# RPL29 Large ribosomal subunit protein eL29, Candida albicans

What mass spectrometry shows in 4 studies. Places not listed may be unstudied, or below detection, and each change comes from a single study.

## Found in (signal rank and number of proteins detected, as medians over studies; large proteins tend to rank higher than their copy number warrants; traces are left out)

* cultured cells [rank 860 of 3600 (3 studies, 270 to 1400)]
* bone marrow-derived macrophages (Mus musculus with Candida albicans) [rank 3500 of 9300 (1 study)]

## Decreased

* gid4 deletion vs wild type, 15 min copper stress, in Candida albicans cells: 1.6-fold (n=3)
* 15 min copper stress vs before copper, wild type, in Candida albicans cells: 1.7-fold (n=3)